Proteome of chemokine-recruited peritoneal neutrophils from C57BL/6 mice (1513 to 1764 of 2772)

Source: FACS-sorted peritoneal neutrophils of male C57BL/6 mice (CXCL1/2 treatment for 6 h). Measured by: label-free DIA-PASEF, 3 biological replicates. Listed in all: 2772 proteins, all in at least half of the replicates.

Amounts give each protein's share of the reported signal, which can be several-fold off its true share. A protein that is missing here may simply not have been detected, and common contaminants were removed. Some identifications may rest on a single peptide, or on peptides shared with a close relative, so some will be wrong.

Rank	Gene name	Description	Share (ppm)	Found in
1513	Xrcc6	X-ray repair cross-complementing protein 6	110	3/3
1514	Mapre2	Microtubule-associated protein RP/EB family member 2	110	3/3
1515	Arrb1	Beta-arrestin-1	110	3/3
1516	Pde2a	cGMP-dependent 3',5'-cyclic phosphodiesterase	110	3/3
1517	Lap3	Cytosol aminopeptidase	110	3/3
1518	Ddi2	Protein DDI1 homolog 2	110	3/3
1519	Vta1	Vacuolar protein sorting-associated protein VTA1 homolog	110	3/3
1520	Hpx	Hemopexin	110	3/3
1521	FAM120A	Constitutive coactivator of PPAR-gamma-like protein 1	110	3/3
1522	Cpsf6	Cleavage and polyadenylation specificity factor subunit 6	110	3/3
1523	Rpl24	Large ribosomal subunit protein eL24	110	3/3
1524	Rad21	Double-strand-break repair protein rad21 homolog	110	3/3
1525	Gnat3	Guanine nucleotide-binding protein G(t) subunit alpha-3	110	3/3
1526	Rab3d	Ras-related protein Rab-3D	110	3/3
1527	Arhgap25	Rho GTPase-activating protein 25	110	3/3
1528	Ipmk	Inositol polyphosphate multikinase	110	3/3
1529	Qars1	Glutamine--tRNA ligase	110	3/3
1530	Clip1	CAP-Gly domain-containing linker protein 1	110	3/3
1531	Eif3m	Eukaryotic translation initiation factor 3 subunit M	110	3/3
1532	Psmd10	26S proteasome non-ATPase regulatory subunit 10	110	3/3
1533	Syne3	Nesprin-3	110	3/3
1534	Prcp	Lysosomal Pro-X carboxypeptidase	110	3/3
1535	Rrm1	Ribonucleoside-diphosphate reductase large subunit	110	3/3
1536	Tbl1xr1	F-box-like/WD repeat-containing protein TBL1XR1	110	3/3
1537	Adgrg3	Adhesion G protein-coupled receptor G3	110	3/3
1538	Slc25a4	ADP/ATP translocase 1	110	2/3
1539	Pdlim1	PDZ and LIM domain protein 1	110	3/3
1540	Srsf5	Serine/arginine-rich splicing factor 5	110	3/3
1541	Hip1r	Huntingtin-interacting protein 1-related protein	110	3/3
1542	Abi1	Abl interactor 1	110	3/3
1543	Akt1	RAC-alpha serine/threonine-protein kinase	110	3/3
1544	Csnk2a1	Casein kinase II subunit alpha	110	3/3
1545	Ppa2	Inorganic pyrophosphatase 2, mitochondrial	110	3/3
1546	Ccdc88b	Coiled-coil domain-containing protein 88B	110	3/3
1547	Ndufb3	NADH dehydrogenase [ubiquinone] 1 beta subcomplex subunit 3	110	3/3
1548	Rpl23	Large ribosomal subunit protein uL14	110	3/3
1549	Cryl1	Lambda-crystallin homolog	110	3/3
1550	Shc1	SHC-transforming protein 1	110	3/3
1551	Vps45	Vacuolar protein sorting-associated protein 45	110	3/3
1552	Lig1	DNA ligase 1	110	3/3
1553	C4b	Complement C4-B	110	3/3
1554	Smc2	Structural maintenance of chromosomes protein 2	110	3/3
1555	U2af2	Splicing factor U2AF 65 kDa subunit	110	3/3
1556	Aldh16a1	Aldehyde dehydrogenase family 16 member A1	110	3/3
1557	Gps1	COP9 signalosome complex subunit 1	110	3/3
1558	Gba1	Lysosomal acid glucosylceramidase	110	3/3
1559	Arhgap15	Rho GTPase-activating protein 15	110	3/3
1560	Cops5	COP9 signalosome complex subunit 5	110	3/3
1561	Itsn2	Intersectin-2	110	3/3
1562	Acp6	Lysophosphatidic acid phosphatase type 6	110	3/3
1563	Get3	ATPase GET3	110	3/3
1564	Parvg	Gamma-parvin	110	3/3
1565	Aco1	Cytoplasmic aconitate hydratase	110	3/3
1566	Lpcat1	Lysophosphatidylcholine acyltransferase 1	110	3/3
1567	Hsdl1	Inactive hydroxysteroid dehydrogenase-like protein 1	110	3/3
1568	Eif4e3	Eukaryotic translation initiation factor 4E type 3	110	3/3
1569	Unc13d	Protein unc-13 homolog D	110	3/3
1570	Bax	Apoptosis regulator BAX	110	3/3
1571	Cpsf1	Cleavage and polyadenylation specificity factor subunit 1	100	3/3
1572	Fus	RNA-binding protein FUS	100	3/3
1573	Fgd3	FYVE, RhoGEF and PH domain-containing protein 3	100	3/3
1574	Rdx	Radixin	100	3/3
1575	Olfml2b	Olfactomedin-like protein 2B	100	3/3
1576	Araf	Serine/threonine-protein kinase A-Raf	100	3/3
1577	Atxn2l	Ataxin-2-like protein	100	3/3
1578	Xpnpep1	Xaa-Pro aminopeptidase 1	100	3/3
1579	Cstf1	Cleavage stimulation factor subunit 1	100	3/3
1580	Serpinc1	Antithrombin-III	100	3/3
1581	Dhdh	Trans-1,2-dihydrobenzene-1,2-diol dehydrogenase	100	3/3
1582	Timm50	Mitochondrial import inner membrane translocase subunit TIM50	100	3/3
1583	Emb	Embigin	100	3/3
1584	Sf3a2	Splicing factor 3A subunit 2	100	3/3
1585	Ncbp1	Nuclear cap-binding protein subunit 1	100	3/3
1586	Ctcf	Transcriptional repressor CTCF	100	3/3
1587	Mtch2	Mitochondrial carrier homolog 2	100	3/3
1588	Isoc1	Isochorismatase domain-containing protein 1	100	3/3
1589	Ago2	Protein argonaute-2	100	3/3
1590	Ppp1r12c	Protein phosphatase 1 regulatory subunit 12C	100	3/3
1591	Ano10	Anoctamin-10	100	3/3
1592	Map1s	Microtubule-associated protein 1S	100	3/3
1593	Plpbp	Pyridoxal phosphate homeostasis protein	100	3/3
1594	Vdac1	Non-selective voltage-gated ion channel VDAC1	100	3/3
1595	Exosc5	Exosome complex component RRP46	100	3/3
1596	Hnrnpa0	Heterogeneous nuclear ribonucleoprotein A0	100	3/3
1597	Tsnax	Translin-associated protein X	100	3/3
1598	Impdh2	Inosine-5'-monophosphate dehydrogenase 2	100	3/3
1599	Gk	Glycerol kinase	100	3/3
1600	Uchl5	Ubiquitin carboxyl-terminal hydrolase isozyme L5	100	3/3
1601	Cyfip1	Cytoplasmic FMR1-interacting protein 1	100	3/3
1602	Pirb	Paired immunoglobulin-like receptor B	100	3/3
1603	Prpf4	U4/U6 small nuclear ribonucleoprotein Prp4	100	3/3
1604	Rps28	Small ribosomal subunit protein eS28	100	3/3
1605	Ctsc	Dipeptidyl peptidase 1	100	3/3
1606	Ipo7	Importin-7	100	3/3
1607	Tra2a	Transformer-2 protein homolog alpha	100	3/3
1608	Nrf1	Nuclear respiratory factor 1	100	3/3
1609	Wtap	Pre-mRNA-splicing regulator WTAP	100	3/3
1610	Mcrip1	Mapk-regulated corepressor-interacting protein 1	100	3/3
1611	Fubp1	Far upstream element-binding protein 1	100	3/3
1612	Ccdc50	Coiled-coil domain-containing protein 50	100	3/3
1613	Srp54	Signal recognition particle subunit SRP54	100	2/3
1614	Uap1	UDP-N-acetylhexosamine pyrophosphorylase	100	3/3
1615	Ddx46	Probable ATP-dependent RNA helicase DDX46	100	3/3
1616	Ifit1bl2	Interferon induced protein with tetratricopeptide repeats 1B like 2	100	3/3
1617	Frg1	Protein FRG1	99	3/3
1618	Mars1	Methionine--tRNA ligase, cytoplasmic	99	3/3
1619	Hmox1	Heme oxygenase 1	99	3/3
1620	Ncam1	Neural cell adhesion molecule 1	99	3/3
1621	Plcb3	1-phosphatidylinositol 4,5-bisphosphate phosphodiesterase beta-3	99	3/3
1622	Kif2a	Kinesin-like protein KIF2A	99	3/3
1623	Ndufv1	NADH dehydrogenase [ubiquinone] flavoprotein 1, mitochondrial	99	2/3
1624	Vsir	V-type immunoglobulin domain-containing suppressor of T-cell activation	99	3/3
1625	Nfkb1	Nuclear factor NF-kappa-B p105 subunit	99	3/3
1626	Smn1	Survival motor neuron protein	99	2/3
1627	Huwe1	E3 ubiquitin-protein ligase HUWE1	98	3/3
1628	Ctnnbl1	Beta-catenin-like protein 1	98	3/3
1629	Rflnb	Refilin-B	98	3/3
1630	Eif5	Eukaryotic translation initiation factor 5	98	3/3
1631	Myof	Myoferlin	98	3/3
1632	Nlrx1	NLR family member X1	98	3/3
1633	Rps6ka5	Ribosomal protein S6 kinase alpha-5	98	3/3
1634	Stmn2	Stathmin-2	97	2/3
1635	Slc25a13	Electrogenic aspartate/glutamate antiporter SLC25A13, mitochondrial	97	3/3
1636	Rprd1b	Regulation of nuclear pre-mRNA domain-containing protein 1B	97	3/3
1637	Ppm1f	Protein phosphatase 1F	97	3/3
1638	Fam98c	Family with sequence similarity 98, member C	97	3/3
1639	Pitpnm1	Membrane-associated phosphatidylinositol transfer protein 1	97	3/3
1640	Q8BPF4	Globin domain-containing protein	97	3/3
1641	Strap	Serine-threonine kinase receptor-associated protein	97	3/3
1642	Apob	Apolipoprotein B-100	97	3/3
1643	Mthfd1l	Monofunctional C1-tetrahydrofolate synthase, mitochondrial	97	3/3
1644	Rps26	Small ribosomal subunit protein eS26	97	3/3
1645	Acap1	Arf-GAP with coiled-coil, ANK repeat and PH domain-containing protein 1	97	3/3
1646	Me1	NADP-dependent malic enzyme	97	3/3
1647	Pex1	Peroxisomal ATPase PEX1	96	3/3
1648	Pde12	2',5'-phosphodiesterase 12	96	3/3
1649	Acaca	Acetyl-CoA carboxylase 1	96	3/3
1650	Cherp	Calcium homeostasis endoplasmic reticulum protein	96	3/3
1651	Grk6	G protein-coupled receptor kinase 6	96	3/3
1652	Ythdf3	YTH domain-containing family protein 3	96	3/3
1653	Tm9sf2	Transmembrane 9 superfamily member 2	96	3/3
1654	Prkar2a	cAMP-dependent protein kinase type II-alpha regulatory subunit	96	3/3
1655	Fam114a2	Protein FAM114A2	96	3/3
1656	Dpp7	Dipeptidyl peptidase 2	96	2/3
1657	Mat2a	S-adenosylmethionine synthase isoform type-2	96	3/3
1658	Lsm2	U6 snRNA-associated Sm-like protein LSm2	96	3/3
1659	Lrrfip2	Leucine-rich repeat flightless-interacting protein 2	96	3/3
1660	Rb1cc1	RB1-inducible coiled-coil protein 1	96	2/3
1661	Tprkb	EKC/KEOPS complex subunit Tprkb	95	3/3
1662	Ces1d	Carboxylesterase 1D	95	3/3
1663	Rae1	mRNA export factor	95	3/3
1664	Map1lc3b	Microtubule-associated protein 1 light chain 3 beta	95	2/3
1665	Acadvl	Very long-chain specific acyl-CoA dehydrogenase, mitochondrial	95	3/3
1666	Ndrg1	Protein NDRG1	94	3/3
1667	Fabp4	Fatty acid-binding protein, adipocyte	94	3/3
1668	Srsf10	Serine/arginine-rich splicing factor 10	94	2/3
1669	Acot9	Acyl-coenzyme A thioesterase 9, mitochondrial	94	3/3
1670	Hagh	Hydroxyacylglutathione hydrolase, mitochondrial	94	3/3
1671	Smchd1	Structural maintenance of chromosomes flexible hinge domain-containing protein 1	94	3/3
1672	Krt18	Keratin, type I cytoskeletal 18	94	3/3
1673	Klc4	Kinesin light chain 4	94	3/3
1674	Ogt	UDP-N-acetylglucosamine--peptide N-acetylglucosaminyltransferase 110 kDa subunit	94	3/3
1675	Gm2663	Predicted gene 2663	94	3/3
1676	Jak1	Tyrosine-protein kinase JAK1	93	3/3
1677	Tubb4a	Tubulin beta-4A chain	93	3/3
1678	Rab18	Ras-related protein Rab-18	93	2/3
1679	Vps26b	Vacuolar protein sorting-associated protein 26B	93	3/3
1680	Ankfy1	Rabankyrin-5	93	3/3
1681	Abr	Active breakpoint cluster region-related protein	93	3/3
1682	Dglucy	D-glutamate cyclase, mitochondrial	93	3/3
1683	Fam98b	Protein FAM98B	92	3/3
1684	Napg	Gamma-soluble NSF attachment protein	92	3/3
1685	Bid	BH3-interacting domain death agonist	92	3/3
1686	Slc25a11	Mitochondrial 2-oxoglutarate/malate carrier protein	92	3/3
1687	Sumo2/Sumo3	Small ubiquitin-related modifier 2	92	3/3
1688	Oxct1	Succinyl-CoA:3-ketoacid coenzyme A transferase 1, mitochondrial	92	3/3
1689	Farsb	Phenylalanine--tRNA ligase beta subunit	91	3/3
1690	Hectd1	E3 ubiquitin-protein ligase HECTD1	91	3/3
1691	Erlin1	Erlin-1	91	3/3
1692	Tmed5	Transmembrane emp24 domain-containing protein 5	91	3/3
1693	Arl6ip6	ADP-ribosylation factor-like protein 6-interacting protein 6	91	3/3
1694	Trem3	Triggering receptor expressed on myeloid cells 3	91	3/3
1695	Sema4a	Semaphorin-4A	91	3/3
1696	Rpl38	Large ribosomal subunit protein eL38	91	3/3
1697	Eif2a	Eukaryotic translation initiation factor 2A	91	3/3
1698	Adissp	Adipose-secreted signaling protein	91	3/3
1699	Adgre1	Adhesion G protein-coupled receptor E1	91	3/3
1700	Arpc5l	Actin-related protein 2/3 complex subunit 5-like protein	91	3/3
1701	Cmtr1	Cap-specific mRNA (nucleoside-2'-O-)-methyltransferase 1	91	3/3
1702	Rel	Proto-oncogene c-Rel	91	2/3
1703	Asl	Argininosuccinate lyase	91	3/3
1704	Usp7	Ubiquitin carboxyl-terminal hydrolase 7	90	3/3
1705	Q61649	Alpha-globin mRNA	90	3/3
1706	IGHG3	IgG3	90	2/3
1707	Fasn	Fatty acid synthase	90	3/3
1708	Srp68	Signal recognition particle subunit SRP68	90	3/3
1709	Cyp4f3	Cytochrome P450 4F3	90	3/3
1710	Ybx3	Y-box-binding protein 3	90	2/3
1711	Elob	Elongin-B	90	3/3
1712	Csnk2a2	Casein kinase II subunit alpha'	90	3/3
1713	Nrdc	Nardilysin	90	3/3
1714	Tgm2	Protein-glutamine gamma-glutamyltransferase 2	90	3/3
1715	Fth1	Ferritin heavy chain	90	3/3
1716	Cpped1	Serine/threonine-protein phosphatase CPPED1	90	3/3
1717	Pon2	Serum paraoxonase/arylesterase 2	90	3/3
1718	Upf2	Regulator of nonsense transcripts 2	89	3/3
1719	Akr1c13	Aldo-keto reductase family 1 member C13	89	3/3
1720	Ndufs3	NADH dehydrogenase [ubiquinone] iron-sulfur protein 3, mitochondrial	89	3/3
1721	Suclg2	Succinate--CoA ligase [GDP-forming] subunit beta, mitochondrial	89	3/3
1722	Ctsa	Lysosomal protective protein	89	3/3
1723	Pmpca	Mitochondrial-processing peptidase subunit alpha	89	3/3
1724	Ythdf2	YTH domain-containing family protein 2	89	3/3
1725	Acsl5	Long-chain-fatty-acid--CoA ligase 5	89	3/3
1726	Atp6v1c1	V-type proton ATPase subunit C 1	89	3/3
1727	Arl6ip5	PRA1 family protein 3	88	3/3
1728	Eea1	Early endosome antigen 1	88	3/3
1729	Pi16	Peptidase inhibitor 16	88	3/3
1730	Aaas	Aladin	88	3/3
1731	Cnpy4	Protein canopy homolog 4	88	3/3
1732	Samd9l	Sterile alpha motif domain-containing protein 9-like	88	3/3
1733	Rnf213	E3 ubiquitin-protein ligase RNF213	88	3/3
1734	Ftl1	Ferritin light chain 1	88	3/3
1735	Pml	Protein PML	87	3/3
1736	Unc45a	Protein unc-45 homolog A	87	3/3
1737	As3mt	Arsenite methyltransferase	87	3/3
1738	Tmed4	Transmembrane emp24 domain-containing protein 4	87	3/3
1739	Itgav	Integrin alpha-V	87	3/3
1740	Abcf1	ATP-binding cassette sub-family F member 1	87	3/3
1741	Ccdc47	PAT complex subunit CCDC47	87	3/3
1742	Arf5	ADP-ribosylation factor 5	87	3/3
1743	Ndufs6	NADH dehydrogenase [ubiquinone] iron-sulfur protein 6, mitochondrial	87	3/3
1744	Washc4	WASH complex subunit 4	87	3/3
1745	Cdk2	Cyclin-dependent kinase 2	87	3/3
1746	Hspa14	Heat shock 70 kDa protein 14	86	3/3
1747	Niban2	Protein Niban 2	86	3/3
1748	Bud31	Protein BUD31 homolog	86	3/3
1749	Tcerg1	Transcription elongation regulator 1	86	3/3
1750	Ppp3r1	Calcineurin subunit B type 1	86	3/3
1751	Ppp1r2	Protein phosphatase inhibitor 2	86	3/3
1752	Zwilch	Protein zwilch homolog	86	3/3
1753	Pin4	Peptidyl-prolyl cis-trans isomerase NIMA-interacting 4	86	3/3
1754	Nptn	Neuroplastin	86	3/3
1755	Naxd	ATP-dependent (S)-NAD(P)H-hydrate dehydratase	86	3/3
1756	Arid1a	AT-rich interactive domain-containing protein 1A	86	3/3
1757	Uchl3	Ubiquitin carboxyl-terminal hydrolase isozyme L3	86	3/3
1758	Wdr26	WD repeat-containing protein 26	85	3/3
1759	Tsc22d4	TSC22 domain family protein 4	85	3/3
1760	Cdk11b	Cyclin-dependent kinase 11B	85	3/3
1761	Mybbp1a	Myb-binding protein 1A	85	3/3
1762	Pip4k2a	Phosphatidylinositol 5-phosphate 4-kinase type-2 alpha	85	3/3
1763	Ogfr	Opioid growth factor receptor	85	3/3
1764	Csde1	Cold shock domain-containing protein E1	85	3/3